Title: Proteins enriched in an intermediate buoyant versus a dense gradient fraction of Phytophthora infestans mycelial extract (rows 1–198 of 1591)

Phytophthora infestans mycelium was homogenised, and its membranes were floated through an iodixanol gradient, so vesicles settle at their buoyant density apart from free proteins. A transgenic line expressing two fluorescently tagged secreted effectors marks the vesicle-rich light fractions. This comparison sets an intermediate buoyant fraction against a dense fraction that holds few vesicles.

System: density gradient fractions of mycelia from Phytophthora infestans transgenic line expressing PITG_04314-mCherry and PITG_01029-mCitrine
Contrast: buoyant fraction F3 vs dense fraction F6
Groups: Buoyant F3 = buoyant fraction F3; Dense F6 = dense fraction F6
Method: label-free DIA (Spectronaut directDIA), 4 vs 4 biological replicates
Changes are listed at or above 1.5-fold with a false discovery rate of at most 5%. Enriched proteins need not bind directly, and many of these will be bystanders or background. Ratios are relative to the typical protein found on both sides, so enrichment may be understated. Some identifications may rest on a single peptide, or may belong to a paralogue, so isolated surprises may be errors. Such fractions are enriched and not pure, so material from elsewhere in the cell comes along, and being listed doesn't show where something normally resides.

Of 5192 proteins compared, 1591 were enriched.

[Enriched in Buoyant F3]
PITG_05497 (conserved hypothetical protein) [transcript=PITG_05497-t26_1] [460-fold, 4/4 agree]
PITG_00562 (Mitochondrial Tricarboxylate Carrier (MTC) Family) [transcript=PITG_00562-t26_1] [410-fold, 4/4 agree]
PITG_20868 (beta-glucan synthesis-associated protein, putative) [transcript=PITG_20868-t26_1] [380-fold, 4/4 agree]
PITG_13373 (conserved hypothetical protein) [transcript=PITG_13373-t26_1] [280-fold, 4/4 agree]
PITG_15467 (conserved hypothetical protein) [transcript=PITG_15467-t26_1] [250-fold, 4/4 agree]
PITG_08901 (protein kinase, putative) [transcript=PITG_08901-t26_1] [240-fold, 2/2 agree]
PITG_05211 (ATP-binding Cassette (ABC) Superfamily) [transcript=PITG_05211-t26_1] [240-fold, 4/4 agree]
PITG_06871 (ankyrin-like protein) [transcript=PITG_06871-t26_1] [220-fold, 4/4 agree]
PITG_10098 (conserved hypothetical protein) [transcript=PITG_10098-t26_1] [220-fold, 4/4 agree]
PITG_08967 (protein kinase, putative) [transcript=PITG_08967-t26_1] [210-fold, 4/4 agree]
PITG_07715 (ATP-binding Cassette (ABC) Superfamily) [transcript=PITG_07715-t26_1] [200-fold, 4/4 agree]
PITG_07716 (ATP-binding Cassette (ABC) Superfamily) [transcript=PITG_07716-t26_1] [190-fold, 4/4 agree]
PITG_18543 (conserved hypothetical protein) [transcript=PITG_18543-t26_1] [170-fold, 4/4 agree]
PITG_12872 (MtN3-like protein) [transcript=PITG_12872-t26_1] [170-fold, 2/2 agree]
PITG_13185 (conserved hypothetical protein) [transcript=PITG_13185-t26_1] [150-fold, 4/4 agree]
PITG_05177 (conserved hypothetical protein) [transcript=PITG_05177-t26_1] [150-fold, 4/4 agree]
PITG_07939 (conserved hypothetical protein) [transcript=PITG_07939-t26_1] [140-fold, 4/4 agree]
PITG_17949 (PNS1-like protein) [transcript=PITG_17949-t26_1] [140-fold, 3/3 agree]
PITG_08571 (Drug/Metabolite Transporter (DMT) Superfamily) [transcript=PITG_08571-t26_1] [140-fold, 4/4 agree]
PITG_03454 (conserved hypothetical protein) [transcript=PITG_03454-t26_1] [130-fold, 4/4 agree]
PITG_11139 (P-type ATPase (P-ATPase) Superfamily) [transcript=PITG_11139-t26_1] [120-fold, 4/4 agree]
PITG_17703 (conserved hypothetical protein) [transcript=PITG_17703-t26_1] [120-fold, 4/4 agree]
PITG_10168 (conserved hypothetical protein) [transcript=PITG_10168-t26_1] [120-fold, 4/4 agree]
PITG_16684 (transmembrane protein, putative) [transcript=PITG_16684-t26_1] [120-fold, 2/2 agree]
PITG_13677 (phosphatidylinositol-4-phosphate-5-kinase (PIPK-D7/GPCR-PIPK)) [transcript=PITG_13677-t26_1] [120-fold, 4/4 agree]
PITG_02021 (dysferlin-like protein) [transcript=PITG_02021-t26_1] [120-fold, 4/4 agree]
PITG_13395 (P-type ATPase (P-ATPase) Superfamily) [transcript=PITG_13395-t26_1] [120-fold, 4/4 agree]
PITG_09665 (protein kinase, putative) [transcript=PITG_09665-t26_1] [120-fold, 4/4 agree]
PITG_13122 (ATP-binding Cassette (ABC) Superfamily) [transcript=PITG_13122-t26_1] [110-fold, 4/4 agree]
PITG_05592 (conserved hypothetical protein) [transcript=PITG_05592-t26_1] [110-fold, 4/4 agree]
PITG_02770 (calcineurin-like phosphoesterase, putative) [transcript=PITG_02770-t26_1] [110-fold, 4/4 agree]
PITG_11969 (ATP-binding Cassette (ABC) Superfamily) [transcript=PITG_11969-t26_1] [110-fold, 4/4 agree]
PITG_16866 (NPP1-like protein) [transcript=PITG_16866-t26_1] [110-fold, 4/4 agree]
PITG_02906 (conserved hypothetical protein) [transcript=PITG_02906-t26_1] [100-fold, 4/4 agree]
PITG_13003 (glucose transporter, putative) [transcript=PITG_13003-t26_1] [99-fold, 4/4 agree]
PITG_03166 (vesicle-associated membrane protein, putative) [transcript=PITG_03166-t26_1] [98-fold, 4/4 agree]
PITG_05103 (conserved hypothetical protein) [transcript=PITG_05103-t26_1] [97-fold, 4/4 agree]
PITG_08183 (conserved hypothetical protein) [transcript=PITG_08183-t26_1] [93-fold, 4/4 agree]
PITG_13005 (solute carrier family 2, facilitated glucose transporter, putative) [transcript=PITG_13005-t26_1] [92-fold, 4/4 agree]
PITG_12468 (Amino Acid/Auxin Permease (AAAP) Family) [transcript=PITG_12468-t26_1] [90-fold, 4/4 agree]
PITG_18017 (conserved hypothetical protein) [transcript=PITG_18017-t26_1] [90-fold, 4/4 agree]
PITG_17606 (cation-transporting ATPase, putative) [transcript=PITG_17606-t26_1] [87-fold, 4/4 agree]
PITG_13682 (hypothetical protein) [transcript=PITG_13682-t26_1] [86-fold, 4/4 agree]
PITG_15642 (conserved hypothetical protein) [transcript=PITG_15642-t26_1] [86-fold, 4/4 agree]
PITG_17361 (mitogen-activated protein kinase, putative) [transcript=PITG_17361-t26_1] [85-fold, 3/3 agree]
PITG_03898 (serine protease family S01B, putative) [transcript=PITG_03898-t26_1] [80-fold, 4/4 agree]
PITG_05291 (animal inward rectifier K channel (IRK-C) family protein) [transcript=PITG_05291-t26_1] [79-fold, 4/4 agree]
PITG_07710 (sugar transporter, putative) [transcript=PITG_07710-t26_1] [78-fold, 4/4 agree]
PITG_01673 (conserved hypothetical protein) [transcript=PITG_01673-t26_1] [78-fold, 4/4 agree]
PITG_00694 (Sulfate Permease (SulP) Family) [transcript=PITG_00694-t26_1] [76-fold, 4/4 agree]
PITG_01370 (ATP-binding Cassette (ABC) Superfamily) [transcript=PITG_01370-t26_1] [73-fold, 4/4 agree]
PITG_13575 (ATP-binding Cassette (ABC) Superfamily) [transcript=PITG_13575-t26_1] [72-fold, 4/4 agree]
PITG_19659 (ATP-binding Cassette (ABC) Superfamily) [transcript=PITG_19659-t26_1] [72-fold, 4/4 agree]
PITG_06170 (conserved hypothetical protein) [transcript=PITG_06170-t26_1] [71-fold, 4/4 agree]
PITG_12980 (conserved hypothetical protein) [transcript=PITG_12980-t26_1] [70-fold, 4/4 agree]
PITG_17145 (conserved hypothetical protein) [transcript=PITG_17145-t26_1] [68-fold, 4/4 agree]
PITG_06698 (ATP-binding Cassette (ABC) Superfamily) [transcript=PITG_06698-t26_1] [68-fold, 4/4 agree]
PITG_00431 (calcineurin-like phosphoesterase, putative) [transcript=PITG_00431-t26_1] [67-fold, 4/4 agree]
PITG_07279 (transmembrane protein, putative) [transcript=PITG_07279-t26_1] [67-fold, 4/4 agree]
PITG_01663 (conserved hypothetical protein) [transcript=PITG_01663-t26_1] [66-fold, 4/4 agree]
PITG_14727 (callose synthase, putative) [transcript=PITG_14727-t26_1] [66-fold, 4/4 agree]
PITG_18374 (lysophosphatidylcholine acyltransferase, putative) [transcript=PITG_18374-t26_1] [65-fold, 4/4 agree]
PITG_13407 (serine protease family S33, putative) [transcript=PITG_13407-t26_1] [65-fold, 4/4 agree]
PITG_05193 (conserved hypothetical protein) [transcript=PITG_05193-t26_1] [64-fold, 4/4 agree]
PITG_01926 (conserved hypothetical protein) [transcript=PITG_01926-t26_1] [64-fold, 4/4 agree]
PITG_01139 (conserved hypothetical protein) [transcript=PITG_01139-t26_1] [64-fold, 4/4 agree]
PITG_10183 (conserved hypothetical protein) [transcript=PITG_10183-t26_1] [63-fold, 4/4 agree]
PITG_05627 (conserved hypothetical protein) [transcript=PITG_05627-t26_1] [63-fold, 4/4 agree]
PITG_02812 (type I inositol-3,4-bisphosphate 4-phosphatase, putative) [transcript=PITG_02812-t26_1] [62-fold, 4/4 agree]
PITG_08702 (conserved hypothetical protein) [transcript=PITG_08702-t26_1] [61-fold, 4/4 agree]
PITG_18235 (transmembrane protein, putative) [transcript=PITG_18235-t26_1] [61-fold, 4/4 agree]
PITG_16775 (conserved hypothetical protein) [transcript=PITG_16775-t26_1] [61-fold, 4/4 agree]
PITG_11690 (conserved hypothetical protein) [transcript=PITG_11690-t26_1] [60-fold, 4/4 agree]
PITG_07008 (conserved hypothetical protein) [transcript=PITG_07008-t26_1] [59-fold, 4/4 agree]
PITG_03473 (callose synthase, putative) [transcript=PITG_03473-t26_1] [58-fold, 4/4 agree]
PITG_05421 (conserved hypothetical protein) [transcript=PITG_05421-t26_1] [56-fold, 4/4 agree]
PITG_05386 (Zinc (Zn2)-Iron (Fe2) Permease (ZIP) Family) [transcript=PITG_05386-t26_1] [56-fold, 4/4 agree]
PITG_08946 (conserved hypothetical protein) [transcript=PITG_08946-t26_1] [56-fold, 4/4 agree]
PITG_20139 (Resistance-Nodulation-Cell Division (RND) Superfamily) [transcript=PITG_20139-t26_1] [56-fold, 4/4 agree]
PITG_07249 (conserved hypothetical protein) [transcript=PITG_07249-t26_1] [56-fold, 4/4 agree]
PITG_02533 (conserved hypothetical protein) [transcript=PITG_02533-t26_1] [55-fold, 4/4 agree]
PITG_07455 (P-type ATPase (P-ATPase) Superfamily) [transcript=PITG_07455-t26_1] [55-fold, 4/4 agree]
PITG_21022 (P-type ATPase (P-ATPase) Superfamily) [transcript=PITG_21022-t26_1] [55-fold, 4/4 agree]
PITG_15731 (ATP-binding Cassette (ABC) Superfamily) [transcript=PITG_15731-t26_1] [54-fold, 4/4 agree]
PITG_13488 (serine protease family S08A, putative) [transcript=PITG_13488-t26_1] [54-fold, 4/4 agree]
PITG_09251 (conserved hypothetical protein) [transcript=PITG_09251-t26_1] [54-fold, 2/2 agree]
PITG_00056 (conserved hypothetical protein) [transcript=PITG_00056-t26_1] [54-fold, 2/2 agree]
PITG_17512 (calcium/calmodulin-dependent protein kinase, putative) [transcript=PITG_17512-t26_1] [54-fold, 4/4 agree]
PITG_05112 (protein kinase, putative) [transcript=PITG_05112-t26_1] [53-fold, 4/4 agree]
PITG_14141 (1,3-beta-glucanosyltransferase, putative) [transcript=PITG_14141-t26_1] [53-fold, 4/4 agree]
PITG_13042 (conserved hypothetical protein) [transcript=PITG_13042-t26_1] [53-fold, 4/4 agree]
PITG_01004 (hypothetical protein) [transcript=PITG_01004-t26_1] [53-fold, 4/4 agree]
PITG_13971 (conserved hypothetical protein) [transcript=PITG_13971-t26_1] [53-fold, 4/4 agree]
PITG_10318 (palmitoyltransferase, putative) [transcript=PITG_10318-t26_1] [53-fold, 4/4 agree]
PITG_04611 (protein kinase) [transcript=PITG_04611-t26_1] [52-fold, 4/4 agree]
PITG_06577 (conserved hypothetical protein) [transcript=PITG_06577-t26_1] [51-fold, 4/4 agree]
PITG_17921 (P-type ATPase (P-ATPase) Superfamily) [transcript=PITG_17921-t26_1] [51-fold, 4/4 agree]
PITG_03652 (conserved hypothetical protein) [transcript=PITG_03652-t26_1] [51-fold, 4/4 agree]
PITG_16912 (ATP-binding Cassette (ABC) Superfamily) [transcript=PITG_16912-t26_1] [50-fold, 4/4 agree]
PITG_02213 (serine protease family S10, putative) [transcript=PITG_02213-t26_1] [50-fold, 4/4 agree]
PITG_10317 (endothelin-converting enzyme, metalloprotease family M13, putative) [transcript=PITG_10317-t26_1] [50-fold, 4/4 agree]
PITG_15846 (conserved hypothetical protein) [transcript=PITG_15846-t26_1] [49-fold, 4/4 agree]
PITG_03651 (phospholipase D, Pi-PXPH-PLD) [transcript=PITG_03651-t26_1] [49-fold, 4/4 agree]
PITG_13228 (conserved hypothetical protein) [transcript=PITG_13228-t26_1] [48-fold, 4/4 agree]
PITG_07191 (protein kinase, putative) [transcript=PITG_07191-t26_1] [48-fold, 4/4 agree]
PITG_02362 (P-type ATPase (P-ATPase) Superfamily) [transcript=PITG_02362-t26_1] [48-fold, 4/4 agree]
PITG_05282 (phosphatidylinositol-4-phosphate-5-kinase (PIPK-D1/GPCR-PIPK)) [transcript=PITG_05282-t26_1] [46-fold, 4/4 agree]
PITG_17952 (Major Facilitator Superfamily (MFS)) [transcript=PITG_17952-t26_1] [45-fold, 4/4 agree]
PITG_05437 (Epi6-like protease inhibitor) [transcript=PITG_05437-t26_1] [45-fold, 3/3 agree]
PITG_06358 (callose synthase, putative) [transcript=PITG_06358-t26_1] [45-fold, 4/4 agree]
PITG_13396 (conserved hypothetical protein) [transcript=PITG_13396-t26_1] [45-fold, 4/4 agree]
PITG_04680 (phosphoinositol transporter) [transcript=PITG_04680-t26_1] [45-fold, 4/4 agree]
PITG_07896 (sulfatase-like protein) [transcript=PITG_07896-t26_1] [45-fold, 4/4 agree]
PITG_11037 (conserved hypothetical protein) [transcript=PITG_11037-t26_1] [45-fold, 4/4 agree]
PITG_04090 (avrblb2 family secreted RxLR effector peptide protein, putative) [transcript=PITG_04090-t26_1] [45-fold, 4/4 agree]
PITG_13717 (transmembrane protein, putative) [transcript=PITG_13717-t26_1] [45-fold, 4/4 agree]
PITG_12494 (transmembrane protein, putative) [transcript=PITG_12494-t26_1] [45-fold, 4/4 agree]
PITG_01128 (putative fatty-acid-CoA ligase, putative) [transcript=PITG_01128-t26_1] [44-fold, 4/4 agree]
PITG_00209 (Major Facilitator Superfamily (MFS)) [transcript=PITG_00209-t26_1] [44-fold, 4/4 agree]
PITG_06860 (ATP-binding Cassette (ABC) Superfamily) [transcript=PITG_06860-t26_1] [44-fold, 4/4 agree]
PITG_13661 (conserved hypothetical protein) [transcript=PITG_13661-t26_1] [44-fold, 4/4 agree]
PITG_08018 (conserved hypothetical protein) [transcript=PITG_08018-t26_1] [44-fold, 4/4 agree]
PITG_15892 (calcium/calmodulin dependent protein kinase, putative) [transcript=PITG_15892-t26_1] [43-fold, 4/4 agree]
PITG_15571 (Mitochondrial Carrier (MC) Family) [transcript=PITG_15571-t26_1] [43-fold, 4/4 agree]
PITG_02371 (conserved hypothetical protein) [transcript=PITG_02371-t26_1] [43-fold, 4/4 agree]
PITG_02290 (conserved hypothetical protein) [transcript=PITG_02290-t26_1] [42-fold, 4/4 agree]
PITG_02728 (inositol-3,4-bisphosphate 4-phosphatase, putative) [transcript=PITG_02728-t26_1] [42-fold, 4/4 agree]
PITG_10886 (conserved hypothetical protein) [transcript=PITG_10886-t26_1] [42-fold, 4/4 agree]
PITG_17026 (palmitoyltransferase, putative) [transcript=PITG_17026-t26_1] [42-fold, 4/4 agree]
PITG_19469 (conserved hypothetical protein) [transcript=PITG_19469-t26_1] [42-fold, 4/4 agree]
PITG_00023 (mitoferrin-like protein) [transcript=PITG_00023-t26_1] [42-fold, 4/4 agree]
PITG_02662 (ubiquitin family protein, putative) [transcript=PITG_02662-t26_1] [42-fold, 4/4 agree]
PITG_04398 (Amino Acid/Auxin Permease (AAAP) Family) [transcript=PITG_04398-t26_1] [42-fold, 4/4 agree]
PITG_21540 (Resistance-Nodulation-Cell Division (RND) Superfamily) [transcript=PITG_21540-t26_1] [42-fold, 4/4 agree]
PITG_01777 (presenilin-like protein) [transcript=PITG_01777-t26_1] [42-fold, 4/4 agree]
PITG_01182 (conserved hypothetical protein) [transcript=PITG_01182-t26_1] [42-fold, 4/4 agree]
PITG_14067 (zinc (Zn2)-Iron (Fe2) Permease (ZIP) family) [transcript=PITG_14067-t26_1] [41-fold, 4/4 agree]
PITG_03740 (P-type ATPase (P-ATPase) Superfamily) [transcript=PITG_03740-t26_1] [41-fold, 4/4 agree]
PITG_04568 (protein kinase) [transcript=PITG_04568-t26_1] [41-fold, 4/4 agree]
PITG_22391 (sodium transport ATPase, putative) [transcript=PITG_22391-t26_1] [41-fold, 4/4 agree]
PITG_10141 (conserved hypothetical protein) [transcript=PITG_10141-t26_1] [41-fold, 4/4 agree]
PITG_13112 (conserved hypothetical protein) [transcript=PITG_13112-t26_1] [41-fold, 4/4 agree]
PITG_16984 (cellulose synthase 4) [transcript=PITG_16984-t26_1] [41-fold, 4/4 agree]
PITG_17503 (conserved hypothetical protein) [transcript=PITG_17503-t26_1] [40-fold, 4/4 agree]
PITG_07160 (serine protease family S10, putative) [transcript=PITG_07160-t26_1] [40-fold, 4/4 agree]
PITG_09342 (Major Facilitator Superfamily (MFS)) [transcript=PITG_09342-t26_1] [40-fold, 4/4 agree]
PITG_03472 (callose synthase, putative) [transcript=PITG_03472-t26_1] [40-fold, 4/4 agree]
PITG_02000 (long-chain-fatty-acid-CoA ligase, putative) [transcript=PITG_02000-t26_1] [40-fold, 4/4 agree]
PITG_09699 (conserved hypothetical protein) [transcript=PITG_09699-t26_1] [40-fold, 4/4 agree]
PITG_20081 (conserved hypothetical protein) [transcript=PITG_20081-t26_1] [40-fold, 4/4 agree]
PITG_00709 (conserved hypothetical protein) [transcript=PITG_00709-t26_1] [39-fold, 4/4 agree]
PITG_08304 (cGMP-dependent protein kinase, putative) [transcript=PITG_08304-t26_1] [39-fold, 4/4 agree]
PITG_20201 (divalent anion:Na symporter (DASS) family protein) [transcript=PITG_20201-t26_1] [38-fold, 4/4 agree]
PITG_18798 (conserved hypothetical protein) [transcript=PITG_18798-t26_1] [38-fold, 4/4 agree]
PITG_20792 (soluble calcium-activated nucleotidase, putative) [transcript=PITG_20792-t26_1] [37-fold, 4/4 agree]
PITG_16052 (animal inward rectifier K channel (IRK-C) family protein) [transcript=PITG_16052-t26_1] [37-fold, 4/4 agree]
PITG_02640 (conserved hypothetical protein) [transcript=PITG_02640-t26_1] [37-fold, 4/4 agree]
PITG_00170 (vacuolar-sorting receptor, putative) [transcript=PITG_00170-t26_1] [37-fold, 4/4 agree]
PITG_13111 (conserved hypothetical protein) [transcript=PITG_13111-t26_1] [37-fold, 4/4 agree]
PITG_04078 (Rab5 family GTPase, putative) [transcript=PITG_04078-t26_1] [37-fold, 4/4 agree]
PITG_10980 (phosphatidylinositol-4-phosphate-5-kinase (Pi-PIPK-D2)) [transcript=PITG_10980-t26_1] [37-fold, 4/4 agree]
PITG_06460 (conserved hypothetical protein) [transcript=PITG_06460-t26_1] [36-fold, 4/4 agree]
PITG_01398 (beta-glucosidase, putative) [transcript=PITG_01398-t26_1] [36-fold, 4/4 agree]
PITG_16318 (transmembrane protein, putative) [transcript=PITG_16318-t26_1] [36-fold, 3/3 agree]
PITG_02506 (conserved hypothetical protein) [transcript=PITG_02506-t26_1] [36-fold, 4/4 agree]
PITG_07891 (conserved hypothetical protein) [transcript=PITG_07891-t26_1] [36-fold, 4/4 agree]
PITG_13635 (choline transporter-like protein) [transcript=PITG_13635-t26_1] [36-fold, 4/4 agree]
PITG_18004 (conserved hypothetical protein) [transcript=PITG_18004-t26_1] [36-fold, 4/4 agree]
PITG_08127 (hypothetical protein) [transcript=PITG_08127-t26_1] [35-fold, 4/4 agree]
PITG_22804 (secreted RxLR effector peptide protein, putative) [transcript=PITG_22804-t26_1] [35-fold, 4/4 agree]
PITG_03957 (conserved hypothetical protein) [transcript=PITG_03957-t26_1] [35-fold, 4/4 agree]
PITG_02597 (DnaJ subfamily B protein) [transcript=PITG_02597-t26_1] [35-fold, 4/4 agree]
PITG_06323 (endomembrane protein 70-like protein, putative) [transcript=PITG_06323-t26_1] [35-fold, 4/4 agree]
PITG_05198 (conserved hypothetical protein) [transcript=PITG_05198-t26_1] [35-fold, 4/4 agree]
PITG_01436 (conserved hypothetical protein) [transcript=PITG_01436-t26_1] [35-fold, 4/4 agree]
PITG_13775 (phosphatidylinositol kinase (PIK-J)) [transcript=PITG_13775-t26_1] [35-fold, 4/4 agree]
PITG_17007 (cellulose synthase catalytic subunit) [transcript=PITG_17007-t26_1] [35-fold, 4/4 agree]
PITG_10314 (conserved hypothetical protein) [transcript=PITG_10314-t26_1] [35-fold, 4/4 agree]
PITG_19441 (ATP-binding Cassette (ABC) Superfamily) [transcript=PITG_19441-t26_1] [34-fold, 4/4 agree]

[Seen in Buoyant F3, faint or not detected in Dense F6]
PITG_05519 (phosphatidylinositol 4-phosphate 5-kinase D3 (PIPK-D3/GPCR-PIPK)) [transcript=PITG_05519-t26_1] [4/4 replicates]
PITG_07115 (ATP-binding Cassette (ABC) Superfamily) [transcript=PITG_07115-t26_1] [4/4 replicates]
PITG_13558 (ATP-binding Cassette (ABC) Superfamily) [transcript=PITG_13558-t26_1] [4/4 replicates]
PITG_02085 (ATP-binding Cassette (ABC) Superfamily) [transcript=PITG_02085-t26_1] [4/4 replicates]
PITG_10750 (beta-glucan synthesis-associated protein, putative) [transcript=PITG_10750-t26_1] [4/4 replicates]
PITG_13002 (Major Facilitator Superfamily (MFS)) [transcript=PITG_13002-t26_1] [4/4 replicates]
PITG_22087 (ATP-binding Cassette (ABC) Superfamily) [transcript=PITG_22087-t26_1] [4/4 replicates]
PITG_15267 (phospholipid-transporting ATPase, putative) [transcript=PITG_15267-t26_1] [4/4 replicates]
PITG_03813 (tripeptidyl-peptidase, putative) [transcript=PITG_03813-t26_1] [4/4 replicates]
PITG_15847 (conserved hypothetical protein) [transcript=PITG_15847-t26_1] [4/4 replicates]
PITG_05856 (conserved hypothetical protein) [transcript=PITG_05856-t26_1] [4/4 replicates]
PITG_07423 (conserved hypothetical protein) [transcript=PITG_07423-t26_1] [4/4 replicates]
PITG_13004 (glucose transporter, putative) [transcript=PITG_13004-t26_1] [4/4 replicates]
PITG_10723 (conserved hypothetical protein) [transcript=PITG_10723-t26_1] [4/4 replicates]
PITG_11906 (Proton-dependent Oligopeptide Transporter (POT) Family) [transcript=PITG_11906-t26_1] [4/4 replicates]
PITG_02581 (HECT E3 ubiquitin ligase, putative) [transcript=PITG_02581-t26_1] [4/4 replicates]
PITG_07562 (folate-Biopterin Transporter (FBT) family) [transcript=PITG_07562-t26_1] [4/4 replicates]
PITG_08536 (conserved hypothetical protein) [transcript=PITG_08536-t26_1] [4/4 replicates]
PITG_11290 (solute carrier family, facilitated glucose transporter, putative) [transcript=PITG_11290-t26_1] [4/4 replicates]

The proteins that rise most include ABC transporters, P-type ATPases, a dysferlin-like protein, an MtN3-like sugar transporter and phosphatidylinositol phosphate kinases, all membrane-associated. An RXLR effector and a pectinesterase, potential secreted cargo, are also higher. Fold values in the hundreds reflect near-undetectable levels in the dense fraction.